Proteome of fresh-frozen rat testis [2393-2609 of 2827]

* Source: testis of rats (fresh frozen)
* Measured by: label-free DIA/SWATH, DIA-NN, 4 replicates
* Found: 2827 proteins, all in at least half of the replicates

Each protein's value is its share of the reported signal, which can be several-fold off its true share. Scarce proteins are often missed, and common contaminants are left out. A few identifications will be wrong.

| Gene | Protein name | Amount (ppm) |
| --- | --- | --- |
| Enpp5 | Ectonucleotide pyrophosphatase/phosphodiesterase family member 5 | 16 |
| Ubtd1 | Ubiquitin domain-containing protein 1 | 16 |
| Dcun1d5 | DCN1-like protein 5 | 15 |
| Gbp2 | Guanylate-binding protein 2 | 15 |
| Col11a1 | Collagen alpha-1(XI) chain | 15 |
| Dhodh | Dihydroorotate dehydrogenase (quinone), mitochondrial | 15 |
| Usp10 | Ubiquitin carboxyl-terminal hydrolase 10 | 15 |
| Pik3c3 | Phosphatidylinositol 3-kinase catalytic subunit type 3 | 15 |
| Mrpl24 | Large ribosomal subunit protein uL24m | 15 |
| Erc2 | ERC protein 2 | 15 |
| Slc12a4 | Solute carrier family 12 member 4 | 15 |
| Tle4/Tle3 | Transducin-like enhancer protein 4 | 15 |
| Itsn1 | Intersectin-1 | 15 |
| Setd3 | Actin-histidine N-methyltransferase | 15 |
| Bcl2l1 | Bcl-2-like protein 1 | 15 |
| Timm21 | Mitochondrial import inner membrane translocase subunit Tim21 | 15 |
| Ube2g1 | Ubiquitin-conjugating enzyme E2 G1 | 15 |
| Hcfc2 | Host cell factor 2 | 15 |
| Ccnh | Cyclin-H | 15 |
| Cdk7 | Cyclin-dependent kinase 7 | 15 |
| Pdk1 | [Pyruvate dehydrogenase (acetyl-transferring)] kinase isozyme 1, mitochondrial | 15 |
| Psph | Phosphoserine phosphatase | 15 |
| Top1mt/Top1 | DNA topoisomerase I, mitochondrial | 15 |
| Pdlim2 | PDZ and LIM domain protein 2 | 15 |
| Cfap418 | Cilia- and flagella-associated protein 418 | 15 |
| Ints11 | Integrator complex subunit 11 | 15 |
| Ggn | Gametogenetin | 15 |
| Cnot10 | CCR4-NOT transcription complex subunit 10 | 15 |
| Washc1 | WASH complex subunit 1 | 15 |
| Cds1 | Phosphatidate cytidylyltransferase 1 | 15 |
| Deup1 | Deuterosome assembly protein 1 | 15 |
| Crmp1 | Dihydropyrimidinase-related protein 1 | 15 |
| Ogt | UDP-N-acetylglucosamine--peptide N-acetylglucosaminyltransferase 110 kDa subunit | 15 |
| Pank4 | 4'-phosphopantetheine phosphatase | 15 |
| Tfip11 | Tuftelin-interacting protein 11 | 15 |
| Gosr2 | Golgi SNAP receptor complex member 2 | 15 |
| Gmppa | Mannose-1-phosphate guanylyltransferase regulatory subunit alpha | 15 |
| Gtf2h2 | General transcription factor IIH subunit 2 | 15 |
| Ei24 | Etoposide-induced protein 2.4 homolog | 15 |
| Ppif | Peptidyl-prolyl cis-trans isomerase F, mitochondrial | 15 |
| Acox3 | Peroxisomal acyl-coenzyme A oxidase 3 | 15 |
| Cdk11b | Cyclin-dependent kinase 11B | 14 |
| Smndc1 | Survival of motor neuron-related-splicing factor 30 | 14 |
| Zfand6 | AN1-type zinc finger protein 6 | 14 |
| Htt | Huntingtin | 14 |
| Gpcpd1 | Glycerophosphocholine phosphodiesterase GPCPD1 | 14 |
| Stx4 | Syntaxin-4 | 14 |
| Igsf1 | Immunoglobulin superfamily member 1 | 14 |
| Thoc6 | THO complex subunit 6 homolog | 14 |
| Tymp | Thymidine phosphorylase | 14 |
| Myl12b/Myl9 | Myosin regulatory light chain 12B | 14 |
| Mapk14 | Mitogen-activated protein kinase 14 | 14 |
| Ago2 | Protein argonaute-2 | 14 |
| Tpmt | Thiopurine S-methyltransferase | 14 |
| Pter | N-acetyltaurine hydrolase | 14 |
| Vps45 | Vacuolar protein sorting-associated protein 45 | 14 |
| Palm | Paralemmin-1 | 14 |
| Abcc1 | Multidrug resistance-associated protein 1 | 14 |
| Prkacb | cAMP-dependent protein kinase catalytic subunit beta | 14 |
| Pofut1 | GDP-fucose protein O-fucosyltransferase 1 | 14 |
| Anpep | Aminopeptidase N | 14 |
| Acap2 | Arf-GAP with coiled-coil, ANK repeat and PH domain-containing protein 2 | 14 |
| Elac2 | Zinc phosphodiesterase ELAC protein 2 | 14 |
| Tex44 | Testis-expressed protein 44 | 14 |
| Cdk1 | Cyclin-dependent kinase 1 | 14 |
| Nek7 | Serine/threonine-protein kinase Nek7 | 14 |
| Gipc1 | PDZ domain-containing protein GIPC1 | 14 |
| Ogfr | Opioid growth factor receptor | 14 |
| Scaf1 | Splicing factor, arginine/serine-rich 19 | 14 |
| Dcun1d3 | DCN1-like protein 3 | 14 |
| Glrx | Glutaredoxin-1 | 14 |
| Ttc19 | Tetratricopeptide repeat protein 19, mitochondrial | 14 |
| Cr1l | Complement component receptor 1-like protein | 14 |
| Coro1a | Coronin-1A | 14 |
| Tdrd9 | ATP-dependent RNA helicase TDRD9 | 14 |
| Prr7 | Proline-rich protein 7 | 14 |
| Ube2s | Ubiquitin-conjugating enzyme E2 S | 14 |
| Dnai1 | Dynein axonemal intermediate chain 1 | 14 |
| Becn1 | Beclin-1 | 14 |
| Pelp1 | Proline-, glutamic acid- and leucine-rich protein 1 | 14 |
| Sirt5 | NAD-dependent protein deacylase sirtuin-5, mitochondrial | 14 |
| Stag3 | Cohesin subunit SA-3 | 14 |
| Pqbp1 | Polyglutamine-binding protein 1 | 14 |
| Msh2 | DNA mismatch repair protein Msh2 | 14 |
| Plcb3 | 1-phosphatidylinositol 4,5-bisphosphate phosphodiesterase beta-3 | 14 |
| Tprg1l | Tumor protein p63-regulated gene 1-like protein | 14 |
| Cdc42bpa | Serine/threonine-protein kinase MRCK alpha | 13 |
| Slc12a9 | Solute carrier family 12 member 9 | 13 |
| Lipa | Lysosomal acid lipase/cholesteryl ester hydrolase | 13 |
| Tex14 | Inactive serine/threonine-protein kinase TEX14 | 13 |
| Yipf3 | Protein YIPF3 | 13 |
| Gtpbp4 | GTP-binding protein 4 | 13 |
| Pigs | GPI-anchor transamidase component PIGS | 13 |
| Cdk5 | Cyclin-dependent kinase 5 | 13 |
| F9 | Coagulation factor IX | 13 |
| Steap3 | Metalloreductase STEAP3 | 13 |
| Cfd | Complement factor D | 13 |
| Cwc27 | Spliceosome-associated protein CWC27 homolog | 13 |
| Pold1 | DNA polymerase delta catalytic subunit | 13 |
| Slc4a8 | Electroneutral sodium bicarbonate exchanger 1 | 13 |
| Tbce | Tubulin-specific chaperone E | 13 |
| Scaf8/Scaf4 | SR-related and CTD-associated factor 8 | 13 |
| Bnip1 | Vesicle transport protein SEC20 | 13 |
| Shbg | Sex hormone-binding globulin | 13 |
| Bhlhe40 | Class E basic helix-loop-helix protein 40 | 13 |
| Nudt19 | Acyl-coenzyme A diphosphatase NUDT19 | 13 |
| Cdc73 | Parafibromin | 13 |
| Enpep | Glutamyl aminopeptidase | 13 |
| Camsap1 | Calmodulin-regulated spectrin-associated protein 1 | 13 |
| Mtfr1l | Mitochondrial fission regulator 1-like | 13 |
| Ccdc65 | Dynein regulatory complex subunit 2 | 13 |
| Mns1 | Meiosis-specific nuclear structural protein 1 | 13 |
| Prepl | Prolyl endopeptidase-like | 13 |
| Homer3 | Homer protein homolog 3 | 13 |
| Baiap2l1 | BAR/IMD domain-containing adapter protein 2-like 1 | 13 |
| Kif2b | Kinesin-like protein KIF2B | 13 |
| Tmem41b | Transmembrane protein 41B | 13 |
| Sh3gl2 | Endophilin-A1 | 13 |
| Maged1 | Melanoma-associated antigen D1 | 13 |
| Nqo1 | NAD(P)H dehydrogenase [quinone] 1 | 13 |
| Amdhd2 | N-acetylglucosamine-6-phosphate deacetylase | 13 |
| Efemp1 | EGF-containing fibulin-like extracellular matrix protein 1 | 13 |
| Plcg2 | 1-phosphatidylinositol 4,5-bisphosphate phosphodiesterase gamma-2 | 12 |
| Exosc9 | Exosome complex component RRP45 | 12 |
| Prmt7 | Protein arginine N-methyltransferase 7 | 12 |
| Pik3r4 | Phosphoinositide 3-kinase regulatory subunit 4 | 12 |
| Manba | Beta-mannosidase | 12 |
| Stat3 | Signal transducer and activator of transcription 3 | 12 |
| Vkorc1l1 | Vitamin K epoxide reductase complex subunit 1-like protein 1 | 12 |
| Csnk1g1/Csnk1g3 | Casein kinase I isoform gamma-1 | 12 |
| Gpr15lg | Protein GPR15LG | 12 |
| Lonp2 | Lon protease homolog 2, peroxisomal | 12 |
| Sh3glb2 | Endophilin-B2 | 12 |
| Mvk | Mevalonate kinase | 12 |
| Thbs4 | Thrombospondin-4 | 12 |
| Cask | Peripheral plasma membrane protein CASK | 12 |
| Washc2 | WASH complex subunit 2 | 12 |
| Slc15a1 | Solute carrier family 15 member 1 | 12 |
| Vps33a | Vacuolar protein sorting-associated protein 33A | 12 |
| Stx8 | Syntaxin-8 | 12 |
| Q00728 | Histone H2A type 4 | 12 |
| Cand2 | Cullin-associated NEDD8-dissociated protein 2 | 12 |
| Mrps31 | Small ribosomal subunit protein mS31 | 12 |
| Q5M951 | UPF0688 protein C1orf174 homolog | 12 |
| Pts | 6-pyruvoyl tetrahydrobiopterin synthase | 12 |
| Lsr | Lipolysis-stimulated lipoprotein receptor | 12 |
| Fscn1 | Fascin | 12 |
| Timm23 | Mitochondrial import inner membrane translocase subunit Tim23 | 12 |
| Dhx36 | ATP-dependent DNA/RNA helicase DHX36 | 12 |
| Thoc5 | THO complex subunit 5 homolog | 12 |
| Srr | Serine racemase | 12 |
| Gusb | Beta-glucuronidase | 12 |
| Usp19 | Ubiquitin carboxyl-terminal hydrolase 19 | 12 |
| Plcb4 | 1-phosphatidylinositol 4,5-bisphosphate phosphodiesterase beta-4 | 12 |
| Ugdh | UDP-glucose 6-dehydrogenase | 12 |
| Letm2 | LETM1 domain-containing protein LETM2, mitochondrial | 12 |
| Stk17b | Serine/threonine-protein kinase 17B | 12 |
| Rab34 | Ras-related protein Rab-34 | 12 |
| Gpld1 | Phosphatidylinositol-glycan-specific phospholipase D | 12 |
| Slc44a1 | Choline transporter-like protein 1 | 12 |
| Ndufaf4 | NADH dehydrogenase [ubiquinone] 1 alpha subcomplex assembly factor 4 | 12 |
| Rbm10 | RNA-binding protein 10 | 12 |
| Dhcr24 | Delta(24)-sterol reductase | 12 |
| Grwd1 | Glutamate-rich WD repeat-containing protein 1 | 11 |
| Gga3 | ADP-ribosylation factor-binding protein GGA3 | 11 |
| Hikeshi | Protein Hikeshi | 11 |
| Dcaf11 | DDB1- and CUL4-associated factor 11 | 11 |
| Gxylt1 | Glucoside xylosyltransferase 1 | 11 |
| Nfia | Nuclear factor 1 A-type | 11 |
| Aacs | Acetoacetyl-CoA synthetase | 11 |
| Gemin2 | Gem-associated protein 2 | 11 |
| Minpp1 | Multiple inositol polyphosphate phosphatase 1 | 11 |
| Rock1 | Rho-associated protein kinase 1 | 11 |
| Plgrkt | Plasminogen receptor (KT) | 11 |
| Ntmt1 | N-terminal Xaa-Pro-Lys N-methyltransferase 1 | 11 |
| Apba1 | Amyloid-beta A4 precursor protein-binding family A member 1 | 11 |
| C4bpa | C4b-binding protein alpha chain | 11 |
| Ndufaf7 | Protein arginine methyltransferase NDUFAF7, mitochondrial | 11 |
| Spata21 | Spermatogenesis-associated protein 21 | 11 |
| Prmt3 | Protein arginine N-methyltransferase 3 | 11 |
| Alkbh3 | Alpha-ketoglutarate-dependent dioxygenase alkB homolog 3 | 11 |
| Pick1 | PRKCA-binding protein | 11 |
| Ndufaf3 | NADH dehydrogenase [ubiquinone] 1 alpha subcomplex assembly factor 3 | 11 |
| Morf4l1 | Mortality factor 4-like protein 1 | 11 |
| Qrsl1 | Glutamyl-tRNA(Gln) amidotransferase subunit A, mitochondrial | 11 |
| Arhgap35 | Rho GTPase-activating protein 35 | 11 |
| Rogdi | Protein rogdi homolog | 11 |
| Txndc15 | Thioredoxin domain-containing protein 15 | 11 |
| Asap1 | Arf-GAP with SH3 domain, ANK repeat and PH domain-containing protein 1 | 11 |
| Yme1l1 | ATP-dependent zinc metalloprotease YME1L1 | 11 |
| Galns | N-acetylgalactosamine-6-sulfatase | 11 |
| Rsrc1 | Serine/Arginine-related protein 53 | 11 |
| Hsd11b2 | 11-beta-hydroxysteroid dehydrogenase type 2 | 11 |
| Cpb2 | Carboxypeptidase B2 | 11 |
| Ggnbp2 | Gametogenetin-binding protein 2 | 11 |
| Dnm1 | Dynamin-1 | 11 |
| Cdk17 | Cyclin-dependent kinase 17 | 11 |
| Galt | Galactose-1-phosphate uridylyltransferase | 11 |
| Atp2b3 | Plasma membrane calcium-transporting ATPase 3 | 11 |
| Usp28 | Ubiquitin carboxyl-terminal hydrolase 28 | 11 |
| Crtc1 | CREB-regulated transcription coactivator 1 | 11 |
| Slc9a1 | Sodium/hydrogen exchanger 1 | 11 |
| Nob1 | RNA-binding protein NOB1 | 11 |
| Ccdc93 | Coiled-coil domain-containing protein 93 | 11 |
| Kif1b | Kinesin-like protein KIF1B | 11 |
| P3h1 | Prolyl 3-hydroxylase 1 | 10 |
| Gfer | FAD-linked sulfhydryl oxidase ALR | 10 |
| Ntrk2 | BDNF/NT-3 growth factors receptor | 10 |
| Abcc3 | ATP-binding cassette sub-family C member 3 | 10 |
| Enpp3 | Ectonucleotide pyrophosphatase/phosphodiesterase family member 3 | 10 |
| Abhd5 | 1-acylglycerol-3-phosphate O-acyltransferase ABHD5 | 10 |
| Rhbg | Ammonium transporter Rh type B | 10 |
| Ppm1j | Protein phosphatase 1J | 10 |
| Camsap2 | Calmodulin-regulated spectrin-associated protein 2 | 10 |
| Atg5 | Autophagy protein 5 | 10 |
| Ctsz | Cathepsin Z | 10 |
| Cltrn | Collectrin | 10 |